## PAPSS2 (3'-phosphoadenosine 5'-phosphosulfate synthase 2) in Bos taurus

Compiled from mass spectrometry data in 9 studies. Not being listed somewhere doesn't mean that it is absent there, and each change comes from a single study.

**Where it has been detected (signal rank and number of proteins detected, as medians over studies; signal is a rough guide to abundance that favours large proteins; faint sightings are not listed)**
* cumulus cells	rank 69 of 2100 (1 study)
* rumen epithelium	rank 100 of 3000 (1 study)
* oocytes	rank 71 of 560 (1 study)
* granulosa cells	rank 450 of 4100 (1 study)
* 8-12 cell embryo	rank 740 of 1600 (1 study)
* MDBK cells (Bos taurus with Caprine alphaherpesvirus 1)	rank 1100 of 3100 (1 study)
* 4-6 cell embryo	rank 770 of 1600 (1 study)
* MDBK cells	rank 1100 of 3100 (1 study)
* blastocyst	rank 1200 of 2000 (1 study)
* testis	rank 2400 of 4400 (1 study)
* kidney	rank 3600 of 5200 (1 study)

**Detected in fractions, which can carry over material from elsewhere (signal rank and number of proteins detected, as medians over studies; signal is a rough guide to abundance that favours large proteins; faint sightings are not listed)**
* liver, membranes	rank 120 of 1000 (1 study)